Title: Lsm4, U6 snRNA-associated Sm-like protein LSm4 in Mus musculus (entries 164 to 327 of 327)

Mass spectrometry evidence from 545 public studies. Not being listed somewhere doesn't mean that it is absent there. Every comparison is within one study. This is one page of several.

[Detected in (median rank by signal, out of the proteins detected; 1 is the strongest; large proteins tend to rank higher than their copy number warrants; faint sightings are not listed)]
Paneth cells (Mus musculus with Salmonella enterica) — no. 1900 of 4600 (1 study)
colon (Mus musculus with Citrobacter rodentium) — no. 1900 of 4700 (1 study)
C2C12 myotubes — no. 1700 of 3800 (3 studies, 950 to 2200)
Hoxb8-derived macrophages — no. 1800 of 4300 (1 study)
macrophages — no. 2100 of 5500 (2 studies, 1600 to 2700)
cerebral cortex — no. 2300 of 6500 (10 studies, middle half 1800 to 2500)
bone marrow-derived macrophages — no. 2200 of 6100 (9 studies, middle half 1200 to 2500)
primary hepatocytes — no. 2000 of 4900 (2 studies, 1800 to 2300)
soleus muscle — no. 2000 of 4800 (5 studies, 810 to 2400)
reprogrammed hepatocytes — no. 1800 of 3800 (1 study)
bone marrow inflammatory monocytes — no. 2400 of 6700 (1 study)
forepaw — no. 1700 of 3500 (1 study)
colon — no. 2600 of 7500 (5 studies, 1500 to 3000)
hepatocytes — no. 2400 of 6600 (3 studies, 1200 to 5000)
ML-1 cells — no. 2500 of 7000 (1 study)
calvaria — no. 2000 of 4600 (1 study)
brown adipose tissue — no. 2200 of 5300 (6 studies, 1700 to 2400)
peritoneal mast cells — no. 2100 of 4700 (1 study)
alveolar type 2 cells — no. 1900 of 3700 (1 study)
striatum — no. 2400 of 6500 (5 studies, 1300 to 4200)
sciatic nerve — no. 2500 of 6700 (4 studies, 2400 to 2700)
liver — no. 2300 of 5700 (50 studies, middle half 1900 to 2900)
spinal cord — no. 2200 of 5300 (2 studies, 1600 to 2900)
small intestine epithelium — no. 2000 of 4200 (2 studies, 1900 to 2100)
brain — no. 2400 of 6100 (25 studies, middle half 2100 to 2900)
gastrocnemius muscle — no. 2100 of 4700 (2 studies, 2100 to 2200)
MutuDC cells — no. 2500 of 6400 (1 study)
cortex — no. 2300 of 5400 (2 studies, 1900 to 2700)
glomerulus — no. 2500 of 6300 (3 studies, 710 to 4200)
cortical cultures — no. 2000 of 4200 (1 study)
bone marrow-derived dendritic cells — no. 1700 of 2900 (2 studies)
cardiac endothelial cells — no. 1500 of 2100 (1 study)
lung neutrophils — no. 2000 of 3800 (1 study)
prostate — no. 1800 of 3100 (2 studies, 1700 to 1800)
activated T cells — no. 1500 of 2300 (1 study)
hippocampus — no. 2300 of 5000 (21 studies, middle half 1900 to 2500)
glomeruli — no. 3200 of 9700 (1 study)
E0771 cells — no. 2500 of 6000 (1 study)
reticulocytes — no. 1600 of 2500 (1 study)
T-cell blasts — no. 2100 of 4100 (1 study)
epididymal white adipose tissue — no. 2500 of 5500 (4 studies, 2300 to 4400)
right ventricle — no. 2400 of 5000 (2 studies, 1900 to 2800)
heart — no. 2300 of 4700 (16 studies, middle half 1500 to 2800)
ileum — no. 2100 of 3800 (2 studies, 770 to 3400)
spleen T cells — no. 1900 of 3300 (1 study)
bone marrow-derived dendritic cells (Mus musculus with Murine coronavirus) — no. 1700 of 2600 (1 study)
Pfa1 embryonic fibroblasts — no. 1800 of 2800 (1 study)
gonadal adipose tissue — no. 2700 of 6400 (1 study)
aorta — no. 2400 of 4800 (1 study)
forebrain excitatory neurons — no. 2300 of 4700 (1 study)
iKras PDAC cells — no. 2500 of 5100 (1 study)
skin fibroblasts — no. 2600 of 5400 (1 study)
lymph node T cells — no. 2900 of 7000 (1 study)
B16 cells — no. 2600 of 5600 (1 study)
heart left ventricle — no. 2100 of 3500 (2 studies, 1900 to 2300)
brainstem — no. 2500 of 5000 (2 studies, 1500 to 3600)
lung tumor — no. 2500 of 5000 (2 studies, 2200 to 2900)
corpus callosum — no. 2600 of 5100 (2 studies, 2200 to 3000)
subcutaneous white adipose tissue — no. 2800 of 6100 (3 studies, 1600 to 2900)
back skin — no. 2200 of 3600 (1 study)
right atrium — no. 2800 of 5500 (2 studies, 2700 to 2800)
hypothalamus — no. 3100 of 6700 (4 studies, 2000 to 4300)
thalamus — no. 3600 of 8800 (1 study)
astrocytes — no. 3100 of 6800 (2 studies, 2800 to 3500)
spinal cord macrophages — no. 3500 of 8400 (1 study)
circle of Willis — no. 2400 of 4000 (1 study)
liver sinusoidal endothelial cells — no. 3100 of 6500 (1 study)
NSC-34 cells — no. 3100 of 6300 (1 study)
hippocampal CA pyramidal cell layer — no. 2400 of 3800 (1 study)
N9 microglia — no. 3200 of 6300 (1 study)
muscle — no. 2400 of 3500 (1 study)
lung fibroblasts — no. 3500 of 7100 (1 study)
dentate gyrus granule cell layer — no. 2500 of 3700 (1 study)
pericytes — no. 2900 of 5000 (1 study)
cardiomyocytes — no. 3200 of 5800 (2 studies, 2900 to 3400)
left atrium — no. 3000 of 5300 (2 studies, 3000 to 3100)
adipose tissue — no. 3400 of 6500 (1 study)
distal colon — no. 3300 of 6000 (1 study)
sublingual gland — no. 2600 of 3900 (1 study)
gastric epithelial cells — no. 2800 of 4400 (1 study)
proximal colon — no. 3400 of 5900 (1 study)
activated CD4+ T cells — no. 3100 of 4800 (1 study)
prefrontal cortex — no. 3400 of 5600 (4 studies, 3200 to 3800)
MH22a cells — no. 3600 of 6300 (1 study)
kidney glomerulus — no. 4300 of 8800 (1 study)
colon epithelial cells — no. 3900 of 6800 (3 studies, 2400 to 5000)
diaphragm — no. 3800 of 6100 (1 study)
colon epithelium (Mus musculus with Citrobacter rodentium) — no. 4100 of 6300 (1 study)
cortical astrocytes — no. 4200 of 6500 (1 study)
kidney tubules — no. 4300 of 6600 (1 study)
B16-F10 cells — no. 4600 of 7400 (1 study)
podocytes — no. 4800 of 7400 (1 study)

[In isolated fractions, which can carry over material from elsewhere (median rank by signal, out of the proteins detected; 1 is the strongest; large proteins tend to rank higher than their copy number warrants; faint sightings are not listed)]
mesothelial cells, cytosol — no. 410 of 4200 (1 study)
mesothelial cells, membranes — no. 500 of 6000 (1 study)
pluripotent stem cells, chromatin — no. 490 of 5600 (1 study)
C2C12 cells, nucleus — no. 570 of 5800 (1 study)
bone marrow, cytoplasm — no. 640 of 7300 (1 study)
liver, nucleus — no. 430 of 2800 (1 study)
bone marrow neutrophils, neutrophil extracellular traps — no. 570 of 4600 (1 study)
embryonic stem cells, acid-extracted histones — no. 320 of 1200 (1 study)
small intestinal epithelial cells, membranes — no. 760 of 6400 (1 study)
bone marrow neutrophils, neutrophil extracellular traps (Mus musculus with SFTS virus) — no. 640 of 4200 (1 study)
brain, nucleus — no. 540 of 3100 (1 study)
pachytene/diplotene/diakinesis spermatocytes, chromatin — no. 470 of 2000 (1 study)
embryonic stem cells, chromatin — no. 720 of 4200 (3 studies, 580 to 1300)
dental epithelium, nucleus — no. 500 of 2000 (1 study)
forebrain excitatory neurons, nucleus — no. 530 of 2100 (1 study)
brain microvessels, microvascular fragments — no. 1100 of 9100 (1 study)
embryonic stem cells, nuclear extract — no. 730 of 3800 (1 study)
small intestinal epithelial cells, cytosol — no. 840 of 4900 (1 study)
embryonic stem cells, nucleus — no. 940 of 5400 (2 studies, 710 to 1200)
kidney, nuclear extract — no. 1100 of 7200 (1 study)
cortical neurons, membranes — no. 610 of 2100 (1 study)
bone marrow, membranes — no. 1300 of 8500 (1 study)
liver, nuclear extract — no. 1300 of 6500 (1 study)
stem cells, chromatin — no. 1100 of 4300 (1 study)
C2C12 cells, cytoplasm — no. 1500 of 6900 (1 study)
cerebral cortex, cytosol — no. 1800 of 8200 (1 study)
cortical neuron soma, soma — no. 1500 of 5800 (1 study)
lung, nuclear extract — no. 1800 of 7400 (1 study)
hippocampus, cytosol — no. 1800 of 7800 (1 study)
gonadal white adipocytes, culture medium — no. 2000 of 6900 (1 study)

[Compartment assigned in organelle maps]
cytoplasm — liver

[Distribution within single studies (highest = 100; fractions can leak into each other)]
spleen 100, thymus 99, lung 25
microglia 100, BV-2 cells 32, cultured microglia 26
bone marrow 100, spleen 82, large intestine 74, small intestine 60, down to liver 24
retina 100, rod photoreceptors 59, cone photoreceptors 35

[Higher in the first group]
trametinib plus nintedanib (3 days) vs untreated [secreted proteins in concentrated culture supernatant of mouse 9091 pancreatic cancer cells]: 2.3× (n=3)
trametinib plus nintedanib (7 days) vs untreated [secreted proteins in concentrated culture supernatant of mouse 9091 pancreatic cancer cells]: 1.7× (n=3)
Myc knockout vs control [splenic follicular B cells from mice, sorted and activated in culture with anti-IgM and IL-4 for 24 h]: 1.6× (n=3)
DSS colitis day 38 vs healthy [decellularized extracellular matrix of colon from mice]: 1.9× (n=5)
DSS colitis day 80 vs healthy [decellularized extracellular matrix of colon from mice]: 1.8× (n=5)
day 3 vs day 0 of reprogramming, wild-type [mouse embryonic fibroblasts and early iPSC colonies during reprogramming with Yamanaka factors]: 2.1× (n=3)
Bud23 knockout (Mck-Cre) vs Cre-negative littermate control [hearts of 26-day-old Bud23 fl/fl mice]: 1.6× (n=3)
postnatal day 5 vs day 2 [oocytes isolated from mouse ovaries]: 1.8× (n=6)
BB94 vs DMSO [conditioned medium of cultured pancreatic cancer cells derived from KPCP mouse tumors]: 1.5× (n=3)
DMXAA (4 h) vs DMSO [serum-free conditioned medium of mouse RAW264.7 macrophage cells]: 3.3× (n=3)
Pkp2 conditional knockout vs control [right ventricle of mice]: 1.4× (n=5)

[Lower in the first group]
LPS + IL-4 stimulation vs naive [primary B cells from mouse lymph nodes, activated in culture]: 1.7× (n=3)
LPS and IL-4 (24 h) vs naive [CD19+ B cells sorted from lymph nodes of adult C57BL/6 mice]: 2× (n=3)
anti-CD40 + IL-4 (40 h) vs naive [B cells purified from lymph nodes of adult C57BL/6 mice]: 1.7× (n=3)
anti-IgM + anti-CD40 + IL-4 (40 h) vs naive [B cells purified from lymph nodes of adult C57BL/6 mice]: 1.6× (n=3)
anti-IgM + IL-4 (40 h) vs naive [B cells purified from lymph nodes of adult C57BL/6 mice]: 1.7× (n=3)
Compound 27 Elovl1 inhibitor (5 days) vs vehicle [cytoplasmic fraction of bone marrow cells from INR leukemic mice co-cultured with bone marrow endothelial cells]: 1.5× (n=3)
Compound 27 Elovl1 inhibitor (7 days) vs vehicle [membrane fraction of bone marrow cells from INR leukemic mice co-cultured with bone marrow endothelial cells]: 1.7× (n=3)
CD3/CD28 stimulation for 48 h vs not stimulated, Foxk1 knockout [CD8+ T cells from wild-type mice]: 1.5× (n=4)
CRM12 C. rodentium-attached cells (6 dpi) vs uninfected [EpCAM+ colonic epithelial cells sorted from distal colon of C57BL/6 mice]: 1.4× (n=3)
C. rodentium-attached vs non-attached cells, CRM12 infection at 6 dpi [EpCAM+ colonic epithelial cells sorted from distal colon of C57BL/6 mice]: 1.6× (n=3)
serum/LIF steady state vs 2iL ground state [mouse E14Tg2a embryonic stem cells]: 1.5× (n=3)
Elp3 knockout vs control, both with 50 nM rapamycin [mouse EPP2 pancreatic cancer cells with doxycycline-induced Cas9]: 1.5× (n=5)
50 nM rapamycin (40 h) vs DMSO in Elp3 knockout cells [mouse EPP2 pancreatic cancer cells with doxycycline-induced Cas9]: 1.5× (n=5)
4 weeks vs 1 week of age [kidney of C57BL/6J mice]: 1.5× (n=10)
beta-cell Vps41 knockout vs floxed control [pancreatic islets of female mice]: 1.7× (n=3)

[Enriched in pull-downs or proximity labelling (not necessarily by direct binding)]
CLOCK pull-down vs IgG control, ZT4 [chromatin immunoprecipitates from formaldehyde-crosslinked lung of C57BL/6N mice]: quantified only in CLOCK ZT4 (n=3)
SSBP1 antibody vs PABPC1 antibody [antibody-guided proximity-labeling pull-downs from mouse RAW264.7 macrophage cells]: 3.5× (n=3)
double-stranded ISD vs single-stranded ISD DNA [nucleic acid affinity pull-downs from lysates of mouse RAW 264.7 macrophages]: 4× (n=4)
RNA:ISD hybrid vs single-stranded ISD DNA [nucleic acid affinity pull-downs from lysates of mouse RAW 264.7 macrophages]: 2.3× (n=4)
5' cap ssRNA vs 5' hydroxyl ssRNA [nucleic acid affinity pull-downs from lysates of mouse RAW 264.7 macrophages]: quantified only in ssRNA-CAP (n=4)
5' cap0 ssRNA vs 5' hydroxyl ssRNA [nucleic acid affinity pull-downs from lysates of mouse RAW 264.7 macrophages]: quantified only in ssRNA-CAP0 (n=4); this study has 2 more such comparisons

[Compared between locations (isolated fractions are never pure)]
isolated brain endothelial cells vs full brain tissue [Mus musculus]: 2.2× higher (n=4)
cerebellum vs frontal cortex [Mus musculus]: 1.7× higher (n=8)
left atrium vs left ventricle [heart tissue of mice]: 1.9× lower (n=3)
lung vs kidney [Mus musculus]: quantified only in lung (n=3)
preCFU-E vs preMegE, both wild type [Mus musculus]: 1.7× lower (n=3)